== TG 15:0_16:0_16:0 ==

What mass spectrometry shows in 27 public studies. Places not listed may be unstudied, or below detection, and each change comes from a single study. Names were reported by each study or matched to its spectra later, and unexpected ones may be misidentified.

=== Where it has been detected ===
* liver (Mus musculus); 3 studies
* left ventricle (Homo sapiens); 2 studies
* right ventricle (Ovis aries); 2 studies
* 17CM98 cells (Canis lupus familiaris); 1 study
* Abram cells (Canis lupus familiaris); 1 study
* Angus cells (Canis lupus familiaris); 1 study
* Bliley cells (Canis lupus familiaris); 1 study
* C2 cells (Canis lupus familiaris); 1 study
* CML10C2 cells (Canis lupus familiaris); 1 study
* CML6M cells (Canis lupus familiaris); 1 study
* CMT12 cells (Canis lupus familiaris); 1 study
* CMT27 cells (Canis lupus familiaris); 1 study
* CTAC cells (Canis lupus familiaris); 1 study
* Cindy-HSA cells (Canis lupus familiaris); 1 study
* D17 cells (Canis lupus familiaris); 1 study
* DH82 cells (Canis lupus familiaris); 1 study
* Den-HSA cells (Canis lupus familiaris); 1 study
* Gracie cells (Canis lupus familiaris); 1 study
* HMPOS cells (Canis lupus familiaris); 1 study
* Jones cells (Canis lupus familiaris); 1 study
* Kinsey cells (Canis lupus familiaris); 1 study
* McKinley cells (Canis lupus familiaris); 1 study
* Moresco cells (Canis lupus familiaris); 1 study
* Nike cells (Canis lupus familiaris); 1 study
* OS24 cells (Canis lupus familiaris); 1 study
* OSA8 cells (Canis lupus familiaris); 1 study
* SB cells (Canis lupus familiaris); 1 study
* STSA-1 cells (Canis lupus familiaris); 1 study
* Tyler1 cells (Canis lupus familiaris); 1 study
* skeletal muscle (Danio rerio); 1 study
* whole body (Haemonchus contortus); 1 study
* bone (Homo sapiens); 1 study
* superior frontal grey matter (Homo sapiens); 1 study
* superior frontal white matter (Homo sapiens); 1 study
* superior parietal grey matter (Homo sapiens); 1 study
* superior parietal white matter (Homo sapiens); 1 study
* A375 cells (Homo sapiens); 1 study
* MIA PaCa-2 cells (Homo sapiens); 1 study
* blood plasma (Homo sapiens); 1 study
* blood (Homo sapiens); 1 study
* dorsolateral prefrontal cortex (Homo sapiens); 1 study
* brain (Mesocricetus auratus); 1 study
* ear skin (Mus musculus); 1 study
* small intestine (Mus musculus); 1 study
* testis (Mus musculus); 1 study
* lung airways (Mus musculus); 1 study
* blood plasma (Mus musculus); 1 study
* inguinal adipose tissue (Mus musculus); 1 study
* perigonadal adipose tissue (Mus musculus); 1 study
* lung (Mus musculus); 1 study
* bone marrow myeloid cells (Mus musculus); 1 study
* pancreatic tumor cancer cells (Mus musculus); 1 study
* bone marrow-derived macrophages (Mus musculus); 1 study
* brain (Mus musculus); 1 study
* blood plasma (Rattus norvegicus); 1 study

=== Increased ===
* LPS plus IFNγ vs untreated, in bone marrow-derived macrophages from mice: 6x (n=4)
* newborn (day of birth) vs near-term fetus (gestational day 142), in right ventricle heart tissue of near-term fetal and newborn sheep: 2.7x (n=7)

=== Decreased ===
* pansteatitis vs healthy, in males, in adipose tissue of wild-caught male Mozambique tilapia from Loskop Dam: 3x (n=9)
* whole-body Gclc knockout vs wild type, both tamoxifen-treated, in serum of adult mice: 5.6x (n=4)